Vitis vinifera Catalase (VIT_04s0044g00020)

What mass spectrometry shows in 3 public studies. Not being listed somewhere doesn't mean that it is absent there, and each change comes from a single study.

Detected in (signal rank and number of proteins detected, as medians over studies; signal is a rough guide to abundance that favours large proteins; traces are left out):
leaf petiole (Vitis vinifera with Grapevine red blotch virus); rank 12 of 4000 (1 study)
leaf petiole; rank 34 of 3900 (1 study)
berry mesocarp; rank 31 of 1400 (1 study)
young leaf (Vitis vinifera with Grapevine red blotch virus); rank 55 of 2400 (1 study)
young leaf; rank 66 of 2400 (1 study)
leaf; rank 170 of 2900 (1 study)
leaf (Vitis vinifera with Grapevine red blotch virus); rank 170 of 3000 (1 study)
berry skin (Vitis vinifera with Vitis berlandieri with Vitis riparia); rank 160 of 1000 (1 study)
berry skin; rank 250 of 1000 (1 study)

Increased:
Grapevine red blotch virus infection vs non-infected — leaf petioles of field-grown Gamay grapevines — 1.7× (n=3)

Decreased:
post-veraison vs pre-veraison — berry mesocarp of Niagara Rosada grapevine — 2.2× (n=3)